== Pseudouridine ==

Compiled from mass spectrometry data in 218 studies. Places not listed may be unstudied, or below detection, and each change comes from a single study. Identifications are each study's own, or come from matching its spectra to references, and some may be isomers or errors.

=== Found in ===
* blood plasma (Homo sapiens) [29 studies]
* blood serum (Mus musculus) [21 studies]
* liver (Mus musculus) [13 studies]
* blood serum (Homo sapiens) [12 studies]
* blood plasma (Mus musculus) [11 studies]
* feces (Homo sapiens) [10 studies]
* urine (Homo sapiens) [8 studies]
* K562 cells (Homo sapiens) [7 studies]
* heart (Mus musculus) [7 studies]
* cerebrospinal fluid (Homo sapiens) [6 studies]
* kidney (Mus musculus) [6 studies]
* cecal contents (Mus musculus) [5 studies]
* cerebrospinal fluid (Mus musculus) [5 studies]
* lung (Mus musculus) [4 studies]
* feces (Mus musculus) [3 studies]
* blood plasma (Rattus norvegicus) [3 studies]
* feces (microbial community with Homo sapiens) [3 studies]
* skeletal muscle (Bos taurus) [2 studies]
* head (Drosophila melanogaster) [2 studies]
* stool (Homo sapiens) [2 studies]
* liver (Homo sapiens) [2 studies]
* A549 cells (Homo sapiens) [2 studies]
* brain (Mus musculus) [2 studies]
* hippocampus (Mus musculus) [2 studies]
* cecum (Mus musculus) [2 studies]
* cerebral cortex (Mus musculus) [2 studies]
* colon contents (Mus musculus) [2 studies]
* blood serum (Rattus norvegicus) [2 studies]
* liver (Rattus norvegicus) [2 studies]
* right ventricle (Rattus norvegicus) [2 studies]
* cultured cells (Saccharomyces cerevisiae) [2 studies]
* cultured cells (Acinetobacter johnsonii) [1 study]
* cultured cells (Acinetobacter radioresistens) [1 study]
* bulb (Allium sativum) [1 study]
* inflorescence (Arabidopsis thaliana) [1 study]
* leaf (Arabidopsis thaliana) [1 study]
* root (Arabidopsis thaliana) [1 study]
* cultured cells (Beauveria bassiana) [1 study]
* blood plasma (Bos taurus) [1 study]
* uterine fluid (Bos taurus) [1 study]
* blood serum (Canis lupus familiaris) [1 study]
* duodenum (Canis lupus familiaris) [1 study]
* ileum (Canis lupus familiaris) [1 study]
* colon (Canis lupus familiaris) [1 study]
* rectum (Canis lupus familiaris) [1 study]
* MDCK cells (Canis lupus familiaris) [1 study]
* blood plasma (Canis lupus familiaris) [1 study]
* whole body (Drosophila melanogaster) [1 study]
* larva (Duponchelia fovealis) [1 study]
* larva (Duponchelia fovealis with Beauveria bassiana) [1 study]
* cultured cells (Eggerthella lenta) [1 study]
* cultured cells (Escherichia coli) [1 study]
* feces (Felis catus) [1 study]
* fruit (Fragaria x ananassa) [1 study]
* cultured cells (Fusobacterium nucleatum) [1 study]
* cultured cells (Haemophilus influenzae) [1 study]
* HEK293T cells (Homo sapiens) [1 study]
* RKO cells (Homo sapiens) [1 study]
* MDA-MB-231 cells (Homo sapiens) [1 study]
* PLC cells (Homo sapiens) [1 study]
* sputum (Homo sapiens) [1 study]
* scalp (Homo sapiens) [1 study]
* saliva (Homo sapiens) [1 study]
* breast milk (Homo sapiens) [1 study]
* blood serum (Homo sapiens with Plasmodium falciparum) [1 study]
* jejunum lumen (Homo sapiens) [1 study]
* intestinal lumen (Homo sapiens) [1 study]
* thyroid (Homo sapiens) [1 study]
* fallopian tube epithelial cells (Homo sapiens) [1 study]
* ovarian cancer cells (Homo sapiens) [1 study]
* A549 cells (Homo sapiens with Rickettsia parkeri) [1 study]
* cerebellum (Homo sapiens) [1 study]
* inferior temporal gyrus (Homo sapiens) [1 study]
* multiple myeloma cells (Homo sapiens) [1 study]
* esophagus (Homo sapiens) [1 study]
* red blood cells (Homo sapiens) [1 study]
* glioblastoma cells (Homo sapiens) [1 study]
* U2OS cells (Homo sapiens) [1 study]
* pulmonary artery smooth muscle cells (Homo sapiens) [1 study]
* HEK293 cells (Homo sapiens) [1 study]
* blood (Homo sapiens) [1 study]
* CAR-T cells (Homo sapiens) [1 study]
* vitreous humor (Homo sapiens) [1 study]
* clear cell renal cell carcinoma (Homo sapiens) [1 study]
* kidney (Homo sapiens) [1 study]
* leaf (Lactuca sativa) [1 study]
* liver (Macaca fascicularis) [1 study]
* blood serum (Macaca fascicularis) [1 study]
* hepatic portal vein serum (Macaca fascicularis) [1 study]
* cultured cells (Methanococcus maripaludis) [1 study]
* ileal contents (Mus musculus) [1 study]
* brown adipocytes (Mus musculus) [1 study]
* hindbrain (Mus musculus) [1 study]
* heart left ventricle (Mus musculus) [1 study]
* cecal contents (Mus musculus with Clostridioides difficile) [1 study]
* blood serum (Mus musculus with Pseudomonas aeruginosa) [1 study]
* blood (Mus musculus) [1 study]
* cecal contents (Mus musculus with Clostridium sporogenes) [1 study]
* feces (Mus musculus with Clostridium sporogenes) [1 study]
* urine (Mus musculus) [1 study]
* urine (Mus musculus with Clostridium sporogenes) [1 study]
* cecal contents (Mus musculus with Bacteroides thetaiotaomicron with Clostridium sporogenes with Escherichia coli) [1 study]
* cecal contents (Mus musculus with Bacteroides thetaiotaomicron with Clostridium sporogenes with Escherichia coli with Clostridioides difficile) [1 study]
* blood plasma (Mus musculus with Plasmodium chabaudi) [1 study]
* hypothalamus (Mus musculus) [1 study]
* medulla (Mus musculus) [1 study]
* midbrain (Mus musculus) [1 study]
* olfactory bulb (Mus musculus) [1 study]
* pons (Mus musculus) [1 study]
* thalamus (Mus musculus) [1 study]
* basal ganglia (Mus musculus) [1 study]
* cecum (Mus musculus with Escherichia coli) [1 study]
* tumor-infiltrating neutrophils (Mus musculus) [1 study]
* Fh1fl/fl cells (Mus musculus) [1 study]
* Fh1-/- cells (Mus musculus) [1 study]
* mesenchymal stem cells (Mus musculus) [1 study]
* spleen B cells (Mus musculus) [1 study]
* tumor-associated myeloid cells (Mus musculus) [1 study]
* cecal contents (Mus musculus with Eggerthella lenta) [1 study]
* large intestine contents (Mus musculus) [1 study]
* large intestine contents (Mus musculus with Eggerthella lenta) [1 study]
* small intestine contents (Mus musculus) [1 study]
* small intestine contents (Mus musculus with Eggerthella lenta) [1 study]
* choroid plexus (Mus musculus) [1 study]
* cultured kidney cells (Mus musculus) [1 study]
* bone marrow-derived macrophages (Mus musculus) [1 study]
* MEL cells (Mus musculus) [1 study]
* embryonic liver (Mus musculus) [1 study]
* embryonic cerebrospinal fluid (Mus musculus) [1 study]
* colon mucosa (Mus musculus) [1 study]
* cortex (Mus musculus) [1 study]
* microglia (Mus musculus) [1 study]
* stomach contents (Mus musculus) [1 study]
* proximal small intestine contents (Mus musculus) [1 study]
* mid small intestine contents (Mus musculus) [1 study]
* distal small intestine contents (Mus musculus) [1 study]
* bronchoalveolar lavage fluid (Mus musculus) [1 study]
* CD4+ T cells (Mus musculus) [1 study]
* portal vein plasma (Mus musculus) [1 study]
* small cell lung cancer cells (Mus musculus) [1 study]
* T cells (Mus musculus) [1 study]
* CD8+ T cells (Mus musculus) [1 study]
* colon (Mus musculus) [1 study]
* leaf (Ocimum basilicum) [1 study]
* rumen fluid (Ovis aries) [1 study]
* fruit (Phoenix dactylifera) [1 study]
* duodenum (Rattus norvegicus) [1 study]
* ileum (Rattus norvegicus) [1 study]
* heart (Rattus norvegicus) [1 study]
* hippocampus (Rattus norvegicus) [1 study]
* esophageal epithelium (Rattus norvegicus) [1 study]
* hypothalamus (Rattus norvegicus) [1 study]
* gastrocnemius muscle (Rattus norvegicus) [1 study]
* kidney (Rattus norvegicus) [1 study]
* adrenal gland (Rattus norvegicus) [1 study]
* colon (Rattus norvegicus) [1 study]
* lung (Rattus norvegicus) [1 study]
* small intestine (Rattus norvegicus) [1 study]
* vena cava (Rattus norvegicus) [1 study]
* leaf (Sisymbrium officinale) [1 study]
* fruit (Solanum lycopersicum) [1 study]
* feces (Sus scrofa) [1 study]
* feces (Sus scrofa with Escherichia coli) [1 study]
* cultured cells (Thermococcus kodakarensis) [1 study]
* cultured cells (Thermococcus sp. AM4) [1 study]
* cultured cells (Trypanosoma brucei brucei) [1 study]
* wine (Vitis vinifera) [1 study]
* tadpole (Xenopus tropicalis) [1 study]
* tail (Xenopus tropicalis) [1 study]
* whole tadpole (Xenopus tropicalis) [1 study]
* feces (microbial community with Canis lupus familiaris) [1 study]

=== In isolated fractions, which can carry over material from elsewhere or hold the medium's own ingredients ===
* cultured cells, culture medium (Acinetobacter johnsonii) [1 study]
* cultured cells, culture medium (Acinetobacter radioresistens) [1 study]
* egg, polar extract (Apis mellifera) [1 study]
* cultured cells, culture medium (Escherichia coli) [1 study]
* HT-29 cells, culture medium (Homo sapiens) [1 study]
* Caco-2 cells, culture medium (Homo sapiens) [1 study]
* HL-1 cells, culture medium (Mus musculus) [1 study]
* heart interstitial fluid, interstitial fluid (Mus musculus) [1 study]
* kidney interstitial fluid, interstitial fluid (Mus musculus) [1 study]
* liver interstitial fluid, interstitial fluid (Mus musculus) [1 study]
* lung interstitial fluid, interstitial fluid (Mus musculus) [1 study]
* mesenchymal stem cells, cytosol (Mus musculus) [1 study]
* mesenchymal stem cells, mitochondria (Mus musculus) [1 study]
* cultured cells, mRNA-enriched RNA (Thermococcus sp. AM4) [1 study]
* cultured cells, culture medium (Veillonella parvula) [1 study]

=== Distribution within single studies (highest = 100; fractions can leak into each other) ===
* Mus musculus: kidney interstitial fluid interstitial fluid 100, heart interstitial fluid interstitial fluid 48, lung interstitial fluid interstitial fluid 41, liver interstitial fluid interstitial fluid 40

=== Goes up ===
* blood plasma of non-obese diabetic (NOD) mice; type 1 diabetes (hyperglycemic) vs non-diabetic: 2-fold (n=30)
* serum of 15-month-old male mice; 4 h fast vs fed, SIRT1 overexpression: 1.6-fold (n=7)
* serum of 15-month-old male mice; 4 h fast vs fed, SIRT6 overexpression: 1.6-fold (n=6)
* bronchoalveolar lavage fluid of adult male C57BL/6 mice; bleomycin (1 week) vs saline: 3-fold (n=6)
* bronchoalveolar lavage fluid of adult male C57BL/6 mice; bleomycin (2 weeks) vs saline: 2.8-fold (n=6)
* bronchoalveolar lavage fluid of adult male C57BL/6 mice; bleomycin (4 weeks) vs saline: 1.6-fold (n=6)
* cecal content of cefoperazone-treated adult C57BL/6 mice; 30 h after C. difficile challenge vs before challenge: 3-fold (n=7)
* cerebrospinal fluid of adult NOD-SCID mice; CNS leukemia vs healthy control: 1.9-fold (n=4)
* luminal contents of the colon of C57BL/6 mice; amoxicillin vs vehicle: 2-fold (n=5)
* cell-free culture broth of Acinetobacter johnsonii 2P08AA grown in 0.2x M9 medium with 25 µM Fe and ethanol; 0.1% Kleenol 30 vs untreated: 2.3-fold (n=3)
* feces of adult male C57BL/6 mice; specific pathogen free microbiota vs germ-free: 3.8-fold (n=6)
* heads of adult Drosophila melanogaster; glial Ak1 knockdown vs control: 1.8-fold (n=3)
* hearts of aged (24-month-old) male C57BL/6J mice; LPS (1 mg/kg, 18 h) vs sham control: 4.7-fold (n=5)
* hearts of young adult (10-week-old) male C57BL/6J mice; LPS (3 mg/kg, 18 h) vs sham control: 3.8-fold (n=6)
* mouse erythroleukemia (MEL) cells; GF109203X vs vehicle, both at 2000 nM folic acid: 8.9-fold (n=4)
* mouse erythroleukemia (MEL) cells; GF109203X vs vehicle, both at 100 nM folic acid: 12-fold (n=4)
* small cell lung cancer cells derived from Rb1/Trp53 floxed (RP) mouse tumours; ASCL1-high neuroendocrine floaters vs ASCL1-low non-neuroendocrine stickers: 3.2-fold (n=10)
* whole stage 41-43 Xenopus tropicalis tadpoles; g6pdi vs DMSO: 1.8-fold (n=3)

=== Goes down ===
* human A549 lung cancer cells with doxycycline-inducible NRF2 shRNA and shRNA-resistant full-length NRF2; doxycycline (endogenous NRF2 knockdown, full-length NRF2 rescue) vs no doxycycline: 1.5-fold (n=4)
* blood plasma of untrained adult men in the sprint-interval exercise arm; immediately after sprint-interval exercise vs before exercise: 2.9-fold (n=10)
* serum of adult male C57BL/6J mice; antibiotic cocktail vs normal drinking water, both exposed to air: 1.6-fold (n=7)
* cerebrospinal fluid of pediatric acute lymphoblastic leukemia patients; day 18 of induction therapy (including pegylated asparaginase) vs diagnosis before treatment: 1.7-fold (n=57)
* anaerobic liquid cultures of Fusobacterium nucleatum (cells and medium); 48 h vs 6 h of growth in Mega medium: 1.7-fold (n=3)
* esophageal epithelium of ESCC-bearing zinc-deficient male rats; zinc gluconate treatment vs untreated: 2.3-fold (n=7)
* feces of healthy adult domestic shorthair cats; clindamycin with placebo (days 26-28) vs baseline: 2.7-fold (n=8)
* feces of healthy adult domestic shorthair research cats; clindamycin with placebo (end of 21-day treatment) vs baseline: 3.6-fold (n=4)
* feces of healthy adult domestic shorthair research cats; clindamycin with synbiotic (end of 21-day treatment) vs baseline: 2.7-fold (n=7)
* feces of adult male C57BL/6 mice; Altered Schaedler flora colonization vs germ-free: 2.7-fold (n=6)
* feces of adult C57BL/6 mice; Altered Schaedler Flora colonization vs germ-free: 6.5-fold (n=7)
* feces of adult C57BL/6 mice; specific-pathogen-free microbiota vs germ-free: 2.9-fold (n=6)
* hearts of young adult (10-week-old) male C57BL/6J mice; TB-peptide after LPS vs LPS alone (3 mg/kg LPS, 18 h): 2.5-fold (n=6)
* human K562 cells; 1000 nM methotrexate (24 h) vs vehicle: 2-fold (n=10)
* lung tissue of adult male C57BL/6J mice; ozone vs air, both on control water: 1.5-fold (n=8)
* mouse erythroleukemia (MEL) cells in culture; 100 nM folic acid for 8 days vs 2,000 nM folic acid: 1.7-fold (n=3)
* bone marrow mesenchymal stem cells from mouse, commercially obtained, cultured; hypoxia vs normoxia: 2.3-fold (n=4)
* cytosolic fraction of mouse bone marrow mesenchymal stem cells, cultured; hypoxia vs normoxia: 1.6-fold (n=4)
* mitochondrial fraction of mouse bone marrow mesenchymal stem cells, cultured; hypoxia vs normoxia: 2.5-fold (n=4)
* cultured human tumor cells; ginsenosides (0.25 mg/mL, 12 h) vs untreated: 2.2-fold (n=6)

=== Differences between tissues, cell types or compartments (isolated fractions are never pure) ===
* Mus musculus interstitial fluid; kidney vs heart interstitial fluid: 1.6-fold higher (n=8)
* Mus musculus; liver vs kidney: 2.5-fold lower (n=3)